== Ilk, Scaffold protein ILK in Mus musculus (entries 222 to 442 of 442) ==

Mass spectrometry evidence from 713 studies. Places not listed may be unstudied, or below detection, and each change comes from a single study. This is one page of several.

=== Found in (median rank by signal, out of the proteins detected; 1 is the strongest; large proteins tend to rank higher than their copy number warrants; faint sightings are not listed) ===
primary hepatocytes | #1700 of 4900 (2 studies, 1400 to 2000)
testis | #1800 of 5500 (8 studies, middle half 1500 to 2200)
abscess interface (Mus musculus with Staphylococcus aureus) | #1200 of 2200 (1 study)
Pfa1 embryonic fibroblasts | #1300 of 2800 (1 study)
MH22a cells | #2000 of 6300 (1 study)
bone marrow pro/pre-B cells | #1600 of 4200 (1 study)
skin | #1300 of 2600 (4 studies, 810 to 1500)
mast cells | #2000 of 6600 (1 study)
cecal submucosal edema | #1100 of 2100 (1 study)
hepatoma cells | #2300 of 8600 (1 study)
corpus callosum | #1800 of 5100 (2 studies, 1100 to 2600)
Hepa 1-6 cells | #2000 of 6100 (2 studies, 1800 to 2300)
cortico-hippocampal neurons | #1600 of 3800 (1 study)
colon epithelial cells | #1800 of 4700 (5 studies, 1100 to 2800)
triceps brachii muscle | #1200 of 2000 (1 study)
lung tumor-derived cells | #1100 of 1800 (1 study)
nucleus pulposus | #1700 of 4300 (1 study)
fetal liver HSPCs | #1700 of 3800 (1 study)
pancreatic islets | #2300 of 7200 (4 studies, 1900 to 2500)
Paneth cells (Mus musculus with Salmonella enterica) | #1900 of 4600 (1 study)
Pfa1 cells | #1800 of 4100 (1 study)
cancer-associated fibroblasts | #2100 of 5500 (1 study)
spinal cord | #2000 of 5300 (2 studies, 1900 to 2200)
sperm | #1900 of 4600 (2 studies, 1700 to 2100)
BMA3.1A7 cells | #2100 of 5500 (1 study)
retinal progenitor cells | #2000 of 4700 (1 study)
prefrontal cortex | #2100 of 5600 (4 studies, 1800 to 3000)
embryonic cerebral cortex | #2200 of 6200 (2 studies, 2100 to 2400)
BV-2 cells | #2300 of 6200 (3 studies, 1800 to 2300)
naive CD8+ T cells | #2000 of 4700 (2 studies, 1500 to 2400)
Hoxb8 progenitor cells | #2000 of 4800 (1 study)
pre-B cells | #1600 of 3100 (1 study)
cerebellum | #2300 of 6000 (7 studies, 1800 to 3900)
cortical neurons | #2200 of 5400 (7 studies, 1500 to 3500)
intestinal epithelial cells | #2600 of 7300 (1 study)
kidney abscess (Mus musculus with Staphylococcus aureus) | #1400 of 2100 (1 study)
Paneth cells | #2100 of 4600 (1 study)
spermatogonia | #2400 of 5900 (2 studies, 2300 to 2500)
intestinal organoids | #2300 of 5300 (2 studies, 1800 to 2700)
alveolar macrophages | #2000 of 4000 (1 study)
hypothalamus | #2500 of 6200 (6 studies, 1300 to 4200)
olfactory bulb | #2200 of 4800 (2 studies, 1800 to 2500)
mammary tumor cells | #1700 of 2800 (2 studies, 1600 to 1800)
brain | #2500 of 5900 (31 studies, middle half 1900 to 3000)
RAW264.7 cells (Mus musculus with Streptococcus suis) | #1700 of 2800 (1 study)
hippocampal graft (Homo sapiens with Mus musculus) | #2900 of 7600 (1 study)
neural stem cells | #2100 of 4000 (3 studies, 1100 to 2300)
cerebral cortex | #2700 of 6500 (10 studies, middle half 2100 to 2800)
J774A.1 cells | #2600 of 5900 (1 study)
cerebrospinal fluid | #1800 of 2800 (1 study)
intestinal crypts | #2200 of 4100 (1 study)
striatum | #2800 of 6500 (5 studies, 1800 to 3400)
spinal cord stem cell cultures | #2400 of 4900 (1 study)
gastruloids | #2500 of 5000 (1 study)
primary neurons | #3400 of 9200 (1 study)
hippocampus | #2500 of 4900 (24 studies, middle half 2300 to 2800)
blastocyst | #2600 of 5200 (2 studies, 2100 to 3200)
lung adenocarcinoma cells | #2800 of 5500 (1 study)
embryonic stem cells | #2700 of 5000 (23 studies, middle half 2200 to 2800)
nucleus accumbens | #2800 of 5400 (1 study)
retina | #3200 of 6700 (4 studies, 2400 to 3700)
cortical cultures | #2600 of 4200 (1 study)
spermatocytes | #3400 of 7000 (1 study)
cortical cultures (Mus musculus with Human alphaherpesvirus 1) | #2600 of 4100 (1 study)
CGR8 cells | #3200 of 6000 (1 study)
Th17 cells | #2900 of 4600 (2 studies, 1800 to 3900)
neural retina | #3400 of 6200 (2 studies, 2900 to 3800)
dentate gyrus | #3000 of 4700 (1 study)
cortical neurons (Mus musculus with West Nile virus) | #3000 of 4800 (1 study)
marginal zone B cells | #3000 of 4900 (1 study)
splenic marginal zone B cells | #3100 of 4900 (1 study)
neuroblastoma tumor | #4100 of 8200 (2 studies, 3800 to 4300)
round spermatids | #4300 of 7000 (1 study)

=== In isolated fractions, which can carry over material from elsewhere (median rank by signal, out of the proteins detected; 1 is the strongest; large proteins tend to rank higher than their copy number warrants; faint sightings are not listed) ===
lung, nuclear extract | #100 of 7400 (1 study)
C2C12 cells, extracellular vesicles | #38 of 540 (1 study)
Melan-A cells, extracellular vesicles | #74 of 830 (1 study)
67NR cells, extracellular vesicles | #71 of 510 (1 study)
brain microvessels, microvascular fragments | #310 of 9100 (1 study)
spleen, integral membranes | #160 of 2200 (1 study)
urinary bladder, integral membranes | #190 of 1800 (1 study)
pancreatic ductal adenocarcinoma cells, integrin adhesion complexes | #91 of 420 (1 study)
lung, soluble fraction | #200 of 1900 (1 study)
blood serum, depleted of abundant proteins | #190 of 1700 (2 studies, 140 to 230)
kidney, nuclear extract | #400 of 7200 (1 study)
lung, extracellular vesicles | #240 of 2600 (1 study)
brain endothelial cells, extracellular vesicles | #350 of 4900 (1 study)
lung, insoluble fraction | #230 of 2000 (1 study)
dermal microvascular endothelial cells, extracellular vesicles | #300 of 3300 (1 study)
bone marrow neutrophils, neutrophil extracellular traps | #370 of 4600 (1 study)
lung, integral membranes | #250 of 2200 (1 study)
T cells, extracellular vesicles | #140 of 620 (1 study)
C2C12 cells, cytoplasm | #500 of 6900 (1 study)
bone marrow neutrophils, neutrophil extracellular traps (Mus musculus with SFTS virus) | #400 of 4200 (1 study)
B16-F1 cells, extracellular vesicles | #240 of 1500 (1 study)
blood plasma, extracellular vesicles | #210 of 1100 (2 studies, 180 to 240)
heart, mitochondria | #300 of 2000 (1 study)
bone marrow, cytoplasm | #570 of 7300 (1 study)
cultured cancer cell lines, extracellular vesicles | #270 of 1400 (1 study)
9091 pancreatic cancer cells, culture medium | #390 of 2700 (1 study)
cytotoxic T cells, extracellular vesicles | #300 of 1500 (1 study)
B16-F1R2 cells, extracellular vesicles | #310 of 1500 (1 study)
heart, membranes | #580 of 4900 (1 study)
T-cell blasts, T-cell immunological synaptosomes | #490 of 3300 (1 study)
embryonic fibroblasts, chromatin gradient fraction 4 | #380 of 1900 (1 study)
embryonic fibroblasts, membranes | #550 of 3700 (1 study)
primary myoblasts, cytoplasm | #580 of 3800 (1 study)
MIN6 cells, extracellular vesicles | #300 of 1100 (1 study)
prostate dorsolateral lobe, extracellular matrix | #320 of 1200 (1 study)
bone marrow, membranes | #940 of 8500 (1 study)
B16-F10 cells, extracellular vesicles | #420 of 1500 (1 study)
heart, decellularized extracellular matrix | #570 of 2600 (1 study)
synaptosomes | #620 of 3000 (1 study)
iKras PDAC cells, RNA-bound proteins (OOPS interface) | #530 of 2200 (1 study)
embryonic fibroblasts, chromatin gradient fraction 2 | #500 of 1900 (1 study)
liver, nuclear extract | #930 of 6500 (1 study)
8661 pancreatic cancer cells, culture medium | #640 of 2600 (1 study)
GT1-7 cells, light organelle pellet | #750 of 3500 (1 study)
E0771 LM2 cells, plasma membrane | #760 of 3300 (1 study)
heart left ventricle, soluble fraction | #840 of 3800 (1 study)
tail tendon, soluble fraction | #730 of 2500 (1 study)
T-cell blasts, exosomes | #830 of 3100 (1 study)
liver, extracellular matrix | #800 of 2800 (1 study)
embryonic stem cells, nuclear extract | #950 of 3800 (1 study)
small intestinal epithelial cells, cytosol | #1100 of 4900 (1 study)
gastrocnemius muscle, soluble fraction | #1100 of 4300 (1 study)
GT1-7 cells, mitochondria | #960 of 3400 (1 study)
mesothelial cells, cytosol | #1100 of 4200 (1 study)
skeletal muscle, soluble fraction | #910 of 3100 (1 study)
gonadal white adipocytes, culture medium | #1500 of 6900 (1 study)
liver, cytoplasm | #1800 of 6600 (1 study)
mesothelial cells, membranes | #1700 of 6000 (1 study)
cerebral cortex, synaptoneurosomes | #2400 of 8600 (1 study)

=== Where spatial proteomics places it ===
plasma membrane | E14TG2a cells

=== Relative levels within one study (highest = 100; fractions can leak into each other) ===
mesangial cells 100, podocytes 64, glomerular endothelial cells 38
kidney 100, liver 66, brain 42
lung 100, spleen 20, thymus 15
cultured microglia 100, microglia 84, BV-2 cells 37
kidney 100, liver 56, brain 29
lung 100, stomach 59, spleen 46, large intestine 40, down to liver 4
sciatic nerve 100, dorsal root ganglion 61, paw skin 41, dorsal spinal cord 14
fractions of 4T1 cells: small extracellular vesicles 100, large extracellular vesicles 36, blebbisomes 31, motile vesicles 13, down to 2800 g pellet 7

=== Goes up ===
CPT1 inhibitor vs none, both under mTOR inhibitor for 5 days, in single pre-implantation mouse embryos: 1.7x (n=4)
Fa2h knockout vs wild type, at 13 months of age, in myelin purified from brains of mice: 1.8x (n=3)
lysolecithin lesion at 14 dpi vs no injection, in corpus callosum of mice: 1.7x (n=5)
serum/LIF steady state vs 2iL ground state, in mouse E14Tg2a embryonic stem cells: 1.6x (n=3)
day 4 neutrophils vs day 0 progenitors, control cells, in neutrophils differentiated from mouse Hoxb8 cells for 4 days vs mouse Hoxb8 cell-derived progenitors, before differentiation: 3.8x (n=3)
unilateral ureteral obstruction vs sham operation, in kidney of adult mice: 1.8x (n=5)
NRF1 knockout vs control, in liver of adult C57BL/6 mice: 2.2x (n=12)
lorlatinib vs DMSO, in mouse lung tumor-derived cells expressing Eml4-Alk variant 1: 2.1x (n=4)
24 h 2D culture of primary hepatocytes vs whole liver, in primary hepatocytes isolated from liver of adult male C57BL/6NTac mice and 2D-cultured vs liver of adult male C57BL/6NTac mice: 6.8x (n=8)
human aromatase overexpression (AROM+) vs wild type, in testis of 11-month-old male mice: 2.2x (n=3)
Mov10l1 conditional knockout vs littermate control, in testes of adult mice: 1.5x (n=5)
NHWD870 (4 mg/kg, 3 weeks) vs untreated, in testis of six-week-old male C57 mice: 1.5x (n=3)

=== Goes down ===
trametinib plus nintedanib (3 days) vs untreated, in secreted proteins in concentrated culture supernatant of mouse 9091 pancreatic cancer cells: 3.4x (n=3)
trametinib plus nintedanib (7 days) vs untreated, in secreted proteins in concentrated culture supernatant of mouse 9091 pancreatic cancer cells: 2.4x (n=3)
angiotensin II infusion vs saline, in aorta segments of adult male Apoe-/- mice: 1.6x (n=48)
angiotensin II infusion vs saline, in aorta segments of adult male Ldlr-/- mice: 1.7x (n=48)
high-fat diet vs regular chow diet, 6 months, in aorta of Ldlr-deficient mice: 2.1x (n=4)
anti-CD40 + IL-4 (40 h) vs naive, in B cells purified from lymph nodes of adult C57BL/6 mice: 1.7x (n=3)
5 days after Trypanosoma brucei brucei infection vs before infection, in control Black mice, in blood plasma of C57BL/6 (Black) mice: 15x (n=4)
5 days after Trypanosoma brucei brucei infection vs before infection, in haptoglobin-knockout mice, in blood plasma of haptoglobin-knockout mice: 10x (n=4)
CD3/CD28 activation for 48 h vs non-stimulated, empty vector, in primary CD4+ T cells from mice transduced with an empty vector: 1.7x (n=4)
neonatal vs normal-hearing adult, in cochleae of male BALB/c mice vs cochleae of adult male BALB/c mice: 2.8x (n=3)
DSS colitis day 10 vs healthy, in decellularized extracellular matrix of colon from mice: 1.9x (n=5)
DSS colitis day 38 vs healthy, in decellularized extracellular matrix of colon from mice: 2.2x (n=5)
wild-type C. rodentium-attached cells (6 dpi) vs uninfected, in EpCAM+ colonic epithelial cells sorted from distal colon of C57BL/6 mice: 1.6x (n=3)
CRM12 C. rodentium-attached cells (6 dpi) vs uninfected, in EpCAM+ colonic epithelial cells sorted from distal colon of C57BL/6 mice: 1.6x (n=3)
48 h of epiblast-like cell induction vs untreated, in mouse embryonic stem cells (E14TG2a) differentiated towards epiblast-like cells: 1.6x (n=4)
epiblast-like stem cells (72 h) vs 2iL ground state, in mouse E14Tg2a embryonic stem cells: 1.8x (n=3)
epiblast-like cells (48 h differentiation) vs naive embryonic stem cells, both wild type, in epiblast-like cells differentiated for 48 h from mouse J1 embryonic stem cells vs naive mouse J1 embryonic stem cells cultured in 2i/LIF: 1.7x (n=3)
8 weeks high-fat diet vs 8 weeks regular chow, in epididymal visceral white adipose tissue of mice: 3.3x (n=5)
4 weeks high-fat diet then 4 weeks chow vs 8 weeks regular chow, in epididymal visceral white adipose tissue of mice: 2.7x (n=5)
48 h vs 0 h, in mouse embryonic stem cell-derived gastruloids: 1.8x (n=3)
medium from Atg7 knockout adipocytes vs medium from wild type adipocytes, both on high-fat diet, in medium conditioned for 24 h by gonadal white adipose tissue adipocytes from high-fat-diet-fed mice: 1.6x (n=4)
Kras G12D induction (doxycycline 24 h) vs uninduced, in RNA-crosslinked protein interface fraction (OOPS) of mouse iKras pancreatic ductal adenocarcinoma cells: 1.5x (n=6)
wild-type Citrobacter rodentium infection vs uninfected, in intestinal epithelial cells isolated from the colon of mice: 1.6x (n=2)
Coxiella burnetii infection vs uninfected, in extracellular vesicles from J774 mouse macrophage cultures: 1.7x
Slc6a6 (TauT) knockout vs wild type, in Lin-negative leukemia stem cells sorted from spleens of leukemic mice: 1.5x (n=5)
bleomycin-induced fibrosis at day 28 vs healthy day 0, in lung tissue of mice: 1.5x (n=4)
bleomycin vs saline, in Vcan heterozygous mice, in lung tissue of mice: 1.9x (n=3)
bleomycin (21 days) vs PBS, in wild type, in lung of adult C57BL/6J mice: 1.4x (n=3)
day 21 vs day 7 of osteogenic differentiation, in matrix vesicles isolated from extracellular matrix of MC3T3-E1 mouse osteoblast cultures: 1.4x (n=3)
E15.5 vs E14, in neocortex lysate of CD-1 mice: 1.6x (n=3)
postnatal day 5 vs day 2, in oocytes isolated from mouse ovaries: 2x (n=6)
smooth muscle-specific LRP1 knockout vs wild type, in superior mesenteric artery of 14-week-old mice: 1.9x (n=4)

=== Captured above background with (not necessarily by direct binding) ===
ATG7(2) pull-down vs empty vector pull-down, in anti-FLAG pull-downs from Atg7 knockout mouse embryonic fibroblasts: 2.1x (n=3)
HDAC6 pull-down in wild-type vs HDAC6 knockout cells, both treated with cytochalasin D, in anti-HDAC6 pull-downs from mouse fibroblast cells: 4.9x (n=3)
hydroxylamine-treated vs no-hydroxylamine control, LPS-stimulated cells, in acyl-biotin exchange pull-downs from immortalized mouse bone marrow-derived macrophages: 3.6x (n=3)
BirA*-ILK proximity labelling vs BirA* control, in streptavidin pull-downs of biotinylated proteins from mouse im-PSC-C2 pancreatic fibroblasts: quantified only in ILK bait (n=3)
BirA*-PINCH proximity labelling vs BirA* control, in streptavidin pull-downs of biotinylated proteins from mouse im-PSC-C2 pancreatic fibroblasts: quantified only in PINCH bait (n=3)
BirA*-α-parvin proximity labelling vs BirA* control, in streptavidin pull-downs of biotinylated proteins from mouse im-PSC-C2 pancreatic fibroblasts: quantified only in α-Parvin bait (n=3)

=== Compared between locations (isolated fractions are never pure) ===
MoVes vs small EVs, in extracellular vesicles from mouse 4T1 breast cancer cells: 6.5x lower (n=3)
MoVes vs large EVs, in extracellular vesicles from mouse 4T1 breast cancer cells: 2.9x lower (n=3)
brain capillary fraction vs whole brain lysate, in Mus musculus: 3x higher (n=4)
isolated brain endothelial cells vs full brain tissue, in Mus musculus: 15x higher (n=4)
GFP-positive interneurons vs GFP-negative cells, both from sham mice, in Mus musculus: 1.8x lower (n=6)
GFP-positive interneurons vs GFP-negative cells, both sham, in Mus musculus: 3.7x lower (n=6)
cTECs vs mTECs, in Mus musculus: 1.4x higher (n=3)
distal vs proximal colon epithelium, in Mus musculus: 1.6x higher (n=4)
dorsal spinal cord vs dorsal root ganglia, in Mus musculus: 4.4x lower (n=6)
RFP-positive vs reporter-negative cells, in FACS-sorted cells from mouse embryonic stem cell-derived gastruloids: 1.5x higher (n=3)
kidney vs brain, in Mus musculus: 2.4x higher (n=2)
kidney vs brain, in Mus musculus: 3.4x higher (n=2)
kidney vs liver, ZT4, in Mus musculus nuclear extract: 2.7x higher (n=3)
kidney vs liver, ZT7, in Mus musculus nuclear extract: 2.1x higher (n=3)
kidney vs liver, ZT10, in Mus musculus nuclear extract: 1.8x higher (n=3)
left atrium vs left ventricle, in heart tissue of mice: 1.5x lower (n=3)
liver vs brain, in Mus musculus: 1.6x higher (n=2)
liver vs brain, in Mus musculus: 1.9x higher (n=2)
lung vs kidney, in Mus musculus: quantified only in lung (n=3)
lung vs liver, in Mus musculus membranes: 16x higher (n=3)
lung vs liver, ZT7, in Mus musculus nuclear extract: 6.4x higher (n=3)
lung vs liver, ZT10, in Mus musculus nuclear extract: 9.6x higher (n=3)
mesangial cells vs endothelial cells, in Mus musculus: 2.7x higher (n=5)
podocytes vs endothelial cells, in Mus musculus: 1.7x higher (n=5)
epithelial cell-enriched fraction vs whole jejunum tissue, in Mus musculus: 7.7x lower (n=9)
TIS vs parental cell lysate, in Mus musculus T-cell blasts: 7.3x higher (n=3)
exosomes vs parental cell lysate, in Mus musculus T-cell blasts: 4.6x higher (n=3)
TIS vs parental cell lysate, in Mus musculus T-cell blasts: 9.2x higher (n=3)

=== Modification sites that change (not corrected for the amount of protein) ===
S232 phosphorylation (O55222): Ybx1 shRNA knockdown vs non-targeting shRNA, in mouse Ba/F3 pro-B cells expressing JAK2 V617F: 2.4x higher (n=4)
S232 phosphorylation (O55222): Fgfr2 lacking exon 18 overexpression vs GFP, in mouse NMuMG mammary epithelial cells stably expressing the indicated construct: quantified only in GFP control (n=4)